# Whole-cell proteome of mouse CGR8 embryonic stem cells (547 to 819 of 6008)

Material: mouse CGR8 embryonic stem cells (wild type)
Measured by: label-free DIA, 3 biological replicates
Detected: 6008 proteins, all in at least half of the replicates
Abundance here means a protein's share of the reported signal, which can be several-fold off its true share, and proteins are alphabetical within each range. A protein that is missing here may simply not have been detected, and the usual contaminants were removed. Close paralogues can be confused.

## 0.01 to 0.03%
Gene name	Name
Abce1	ATP-binding cassette sub-family E member 1
Abcf1	ATP-binding cassette sub-family F member 1
Abcf2	ATP-binding cassette sub-family F member 2
Acaa1a	3-ketoacyl-CoA thiolase A, peroxisomal
Acadm	Medium-chain specific acyl-CoA dehydrogenase, mitochondrial
Aco1	Cytoplasmic aconitate hydratase
Acsf2	Medium-chain acyl-CoA ligase ACSF2, mitochondrial
Actl6a	Actin-like protein 6A
Actn1	Alpha-actinin-1
Actr3	Actin-related protein 3
Adi1	Acireductone dioxygenase
Ahsa1	Activator of 90 kDa heat shock protein ATPase homolog 1
Aimp2	Aminoacyl tRNA synthase complex-interacting multifunctional protein 2
Akap12	A-kinase anchor protein 12
Akr1a1	Aldo-keto reductase family 1 member A1
Aldh9a1	4-trimethylaminobutyraldehyde dehydrogenase
Aldoc	Fructose-bisphosphate aldolase C
Anln	Anillin
Anp32e	Acidic leucine-rich nuclear phosphoprotein 32 family member E
Anxa11	Annexin A11
Atox1	Copper transport protein ATOX1
Atp2a2	Sarcoplasmic/endoplasmic reticulum calcium ATPase 2
Atp5f1c	ATP synthase F(1) complex subunit gamma, mitochondrial
Atp5mf	ATP synthase F(0) complex subunit f, mitochondrial
Atp6v1a	V-type proton ATPase catalytic subunit A
Atp6v1e1	V-type proton ATPase subunit E 1
Atxn2l	Ataxin-2-like protein
AU018091	Expressed sequence AU018091
Blmh	Bleomycin hydrolase
Blvrb	Flavin reductase (NADPH)
Bola2	BolA-like protein 2
Brat1	Integrator complex assembly factor BRAT1
Bsg	Basigin
Bysl	Bystin
Calu	Calumenin
Caprin1	Caprin-1
Ccnb1	G2/mitotic-specific cyclin-B1
Cdkn2aip	CDKN2A-interacting protein
Chd4	Chromodomain-helicase-DNA-binding protein 4
Cherp	Calcium homeostasis endoplasmic reticulum protein
Clns1a	Methylosome subunit pICln
Cndp2	Cytosolic non-specific dipeptidase
Copb2	Coatomer subunit beta'
Cops4	COP9 signalosome complex subunit 4
Cox6b1	Cytochrome c oxidase subunit 6B1
Csnk2b	Casein kinase II subunit beta
Ctbp2	C-terminal-binding protein 2
Cul4b	Cullin-4B
Cyc1	Cytochrome c1, heme protein, mitochondrial
Dcakd	Dephospho-CoA kinase domain-containing protein
Ddi2	Protein DDI1 homolog 2
Ddost	Dolichyl-diphosphooligosaccharide--protein glycosyltransferase 48 kDa subunit
Ddt	D-dopachrome decarboxylase
Ddx19a	ATP-dependent RNA helicase DDX19A
Ddx27	Probable ATP-dependent RNA helicase DDX27
Ddx3x	ATP-dependent RNA helicase DDX3X
Ddx42	ATP-dependent RNA helicase DDX42
Ddx46	Probable ATP-dependent RNA helicase DDX46
Dhx30	ATP-dependent RNA helicase DHX30
Dnaja1	DnaJ homolog subfamily A member 1
Dnajc7	DnaJ homolog subfamily C member 7
Dnmt3l	DNA (cytosine-5)-methyltransferase 3-like
Dppa2	Developmental pluripotency-associated protein 2
Ebna1bp2	Probable rRNA-processing protein EBP2
Ebp	3-beta-hydroxysteroid-Delta(8),Delta(7)-isomerase
Edc4	Enhancer of mRNA-decapping protein 4
Eftud2	116 kDa U5 small nuclear ribonucleoprotein component
Eif1a/Eif1ax	Eukaryotic translation initiation factor 1A
Eif2s3x/Eif2s3y	Eukaryotic translation initiation factor 2 subunit 3, X-linked
Eif3c	Eukaryotic translation initiation factor 3 subunit C
Eif3d	Eukaryotic translation initiation factor 3 subunit D
Eif3e	Eukaryotic translation initiation factor 3 subunit E
Eif3h	Eukaryotic translation initiation factor 3 subunit H
Eif3i	Eukaryotic translation initiation factor 3 subunit I
Eif3j1/Eif3j2	Eukaryotic translation initiation factor 3 subunit J-A
Eif4a3	Eukaryotic initiation factor 4A-III
Eif4e	Eukaryotic translation initiation factor 4E
Eif5	Eukaryotic translation initiation factor 5
Eif5b	Eukaryotic translation initiation factor 5B
Eif6	Eukaryotic translation initiation factor 6
Eloc	Elongin-C
Eml2	Echinoderm microtubule-associated protein-like 2
Epb41l2	Band 4.1-like protein 2
Esd	S-formylglutathione hydrolase
Espl1	Separin
Etf1	Eukaryotic peptide chain release factor subunit 1
Ewsr1	RNA-binding protein EWS
Exosc8	Exosome complex component RRP43
Farsb	Phenylalanine--tRNA ligase beta subunit
Fdps	Farnesyl pyrophosphate synthase
Fen1	Flap endonuclease 1
Fkbp5	Peptidyl-prolyl cis-trans isomerase FKBP5
Fxr1	RNA-binding protein FXR1
Galk1	Galactokinase
Gars1	Glycine--tRNA ligase
Gcna	Germ cell nuclear acidic protein
Glod4	Glyoxalase domain-containing protein 4
Glud1	Glutamate dehydrogenase 1, mitochondrial
Gpd2	Glycerol-3-phosphate dehydrogenase, mitochondrial
Grb2	Growth factor receptor-bound protein 2
Grwd1	Glutamate-rich WD repeat-containing protein 1
Gstp1	Glutathione S-transferase P 1
Gtf2e2	General transcription factor IIE subunit 2
H1-3	Histone H1.3
Hdac1	Histone deacetylase 1
Heatr1	HEAT repeat-containing protein 1
Hint1	Adenosine 5'-monophosphoramidase HINT1
Hirip3	HIRA-interacting protein 3
Hmg20a	High mobility group protein 20A
Hprt1	Hypoxanthine-guanine phosphoribosyltransferase
Hsd17b10	3-hydroxyacyl-CoA dehydrogenase type-2
Hsph1	Heat shock protein 105 kDa
Iars1	Isoleucine--tRNA ligase, cytoplasmic
Idh2	Isocitrate dehydrogenase [NADP], mitochondrial
Immt	MICOS complex subunit Mic60
Impa1	Inositol monophosphatase 1
Impact	Protein IMPACT
Itgb1	Integrin beta-1
Khsrp	Far upstream element-binding protein 2
Kif5b	Kinesin-1 heavy chain
Lamc1	Laminin subunit gamma-1
Larp1	La-related protein 1
Larp4	La-related protein 4
Lasp1	LIM and SH3 domain protein 1
Lbr	Delta(14)-sterol reductase LBR
Lig1	DNA ligase 1
Lima1	LIM domain and actin-binding protein 1
Llph	Protein LLP homolog
Lman1	Protein ERGIC-53
Lrpprc	Leucine-rich PPR motif-containing protein, mitochondrial
Lsm4	U6 snRNA-associated Sm-like protein LSm4
Lsm7	U6 snRNA-associated Sm-like protein LSm7
Lta4h	Leukotriene A-4 hydrolase
Macf1	Microtubule-actin cross-linking factor 1, isoforms 1/2/3/4
Mapk1	Mitogen-activated protein kinase 1
Mapre1	Microtubule-associated protein RP/EB family member 1
Mars1	Methionine--tRNA ligase, cytoplasmic
Msto1	Protein misato homolog 1
Mtdh	Protein LYRIC
Myg1	MYG1 exonuclease
Myh10	Myosin-10
Naa15	N-alpha-acetyltransferase 15, NatA auxiliary subunit
Naa50	N-alpha-acetyltransferase 50
Ndufa7	NADH dehydrogenase [ubiquinone] 1 alpha subcomplex subunit 7
Nfatc2ip	NFATC2-interacting protein
Nhp2	H/ACA ribonucleoprotein complex subunit 2
Nol7	U3 small nucleolar RNA-associated protein NOL7
Nop16	Nucleolar protein 16
Nop2	28S rRNA (cytosine-C(5))-methyltransferase
Nsa2	Ribosome biogenesis protein NSA2 homolog
Nsun2	RNA cytosine C(5)-methyltransferase NSUN2
Nucks1	Nuclear ubiquitous casein and cyclin-dependent kinase substrate 1
Nudcd2	NudC domain-containing protein 2
Nup50	Nuclear pore complex protein Nup50
Nutf2	Nuclear transport factor 2
Pcnp	PEST proteolytic signal-containing nuclear protein
Pdcd11	Protein RRP5 homolog
Pdha1	Pyruvate dehydrogenase E1 component subunit alpha, somatic form, mitochondrial
Pelp1	Proline-, glutamic acid- and leucine-rich protein 1
Phf5a	PHD finger-like domain-containing protein 5A
Pnp	Purine nucleoside phosphorylase
Poldip3	Polymerase delta-interacting protein 3
Ppa1	Inorganic pyrophosphatase
Ppib	Peptidyl-prolyl cis-trans isomerase B
Ppif	Peptidyl-prolyl cis-trans isomerase F, mitochondrial
Ppm1g	Protein phosphatase 1G
Ppp2cb/Ppp2ca	Serine/threonine-protein phosphatase 2A catalytic subunit beta isoform
Prdx2	Peroxiredoxin-2
Prkcsh	Glucosidase 2 subunit beta
Prmt5	Protein arginine N-methyltransferase 5
Prpf4	U4/U6 small nuclear ribonucleoprotein Prp4
Prpf40a	Pre-mRNA-processing factor 40 homolog A
Prpf8	Pre-mRNA-processing-splicing factor 8
Prrc2c	Protein PRRC2C
Psma2	Proteasome subunit alpha type-2
Psma3	Proteasome subunit alpha type-3
Psma6	Proteasome subunit alpha type-6
Psma8/Psma7	Proteasome subunit alpha type-8
Psmb3	Proteasome subunit beta type-3
Psmc2	26S proteasome regulatory subunit 7
Psmc4	26S proteasome regulatory subunit 6B
Psmc5	26S proteasome regulatory subunit 8
Psmc6	26S proteasome regulatory subunit 10B
Psmd12	26S proteasome non-ATPase regulatory subunit 12
Psmd7	26S proteasome non-ATPase regulatory subunit 7
Psph	Phosphoserine phosphatase
Psrc1	Proline/serine-rich coiled-coil protein 1
Ptpn2	Tyrosine-protein phosphatase non-receptor type 2
Pym1	Partner of Y14 and mago
Qars1	Glutamine--tRNA ligase
Rab1a	Ras-related protein Rab-1A
Rae1	mRNA export factor
Raly	RNA-binding protein Raly
Rap1a/Rap1b	Ras-related protein Rap-1A
Rbx1	E3 ubiquitin-protein ligase RBX1
Rfc4	Replication factor C subunit 4
Rhoc/Rhoa	Rho-related GTP-binding protein RhoC
Rida	2-iminobutanoate/2-iminopropanoate deaminase
Rpa1	Replication protein A 70 kDa DNA-binding subunit
Rpa2	Replication protein A 32 kDa subunit
Rpl11	Large ribosomal subunit protein uL5
Rpl37a	Large ribosomal subunit protein eL43
Rpl7l1	Large ribosomal subunit protein uL30-like 1
Rps24	Small ribosomal subunit protein eS24
Rrp9	U3 small nucleolar RNA-interacting protein 2
Rtcb	RNA-splicing ligase RtcB homolog
Sall4	Sal-like protein 4
Sap18	Histone deacetylase complex subunit SAP18
Sars1	Serine--tRNA ligase, cytoplasmic
Sdha	Succinate dehydrogenase [ubiquinone] flavoprotein subunit, mitochondrial
Sec23ip	SEC23-interacting protein
Septin1	Septin-1
Septin7	Septin-7
Serpinh1	Serpin H1
Sf3a1	Splicing factor 3A subunit 1
Sf3b3	Splicing factor 3B subunit 3
Sfn	14-3-3 protein sigma
Slc25a13	Electrogenic aspartate/glutamate antiporter SLC25A13, mitochondrial
Smarca1/Smarca5	SWI/SNF-related matrix-associated actin-dependent regulator of chromatin subfamily A member 1
Smarcc1	SWI/SNF complex subunit SMARCC1
Smc2	Structural maintenance of chromosomes protein 2
Smc3	Structural maintenance of chromosomes protein 3
Snrnp70	U1 small nuclear ribonucleoprotein 70 kDa
Snrpb	Small nuclear ribonucleoprotein-associated protein B
Snrpd1	Small nuclear ribonucleoprotein Sm D1
Snrpf	Small nuclear ribonucleoprotein F
Snx2	Sorting nexin-2
Sox2	Transcription factor SOX-2
Spr	Sepiapterin reductase
Sptan1	Spectrin alpha chain, non-erythrocytic 1
Sptbn1	Spectrin beta chain, non-erythrocytic 1
Srsf10	Serine/arginine-rich splicing factor 10
Srsf5	Serine/arginine-rich splicing factor 5
Srsf6	Serine/arginine-rich splicing factor 6
Supt16h	FACT complex subunit SPT16
Syncrip	Heterogeneous nuclear ribonucleoprotein Q
Tango2	Transport and Golgi organization 2 homolog
Tars1	Threonine--tRNA ligase 1, cytoplasmic
Tbca	Tubulin-specific chaperone A
Thop1	Thimet oligopeptidase
Tjp2	Tight junction protein 2
Tle3	Transducin-like enhancer protein 3
Tnpo1	Transportin-1
Tomm34	Mitochondrial import receptor subunit TOM34
Tomm70	Mitochondrial import receptor subunit TOM70
Tpp2	Tripeptidyl-peptidase 2
Tsfm	Elongation factor Ts, mitochondrial
Tubb2a/Tubb2b	Tubulin beta-2A chain
Tubb2b	Tubulin beta-2B chain
Tubb6	Tubulin beta-6 chain
Txndc17	Thioredoxin domain-containing protein 17
U2af2	Splicing factor U2AF 65 kDa subunit
Ubap2	Ubiquitin-associated protein 2
Ubap2l	Ubiquitin-associated protein 2-like
Ube2m	NEDD8-conjugating enzyme Ubc12
Ube2n	Ubiquitin-conjugating enzyme E2 N
Ubtf	Nucleolar transcription factor 1
Umps	Uridine 5'-monophosphate synthase
Uqcrc1	Cytochrome b-c1 complex subunit 1, mitochondrial
Usp5	Ubiquitin carboxyl-terminal hydrolase 5
Usp7	Ubiquitin carboxyl-terminal hydrolase 7
Utp14a	U3 small nucleolar RNA-associated protein 14 homolog A
Utp6	U3 small nucleolar RNA-associated protein 6 homolog
Vat1	Synaptic vesicle membrane protein VAT-1 homolog
Vcl	Vinculin
Vps35	Vacuolar protein sorting-associated protein 35
Wars1	Tryptophan--tRNA ligase, cytoplasmic
Wdr12	Ribosome biogenesis protein WDR12
Xrn2	5'-3' exoribonuclease 2
Yars1	Tyrosine--tRNA ligase, cytoplasmic
Yme1l1	ATP-dependent zinc metalloprotease YME1L1
Zcchc8	Zinc finger CCHC domain-containing protein 8
Znf706	Zinc finger protein 706